## Danio rerio rhogc, Rho-related GTP-binding protein RhoG

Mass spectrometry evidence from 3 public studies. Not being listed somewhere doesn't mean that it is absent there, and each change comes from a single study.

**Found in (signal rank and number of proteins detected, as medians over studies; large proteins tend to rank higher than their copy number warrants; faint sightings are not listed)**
PAC2 cells; #2000 of 6400 (1 study)
liver; #2800 of 5200 (1 study)
larval trunk; #3700 of 6800 (1 study)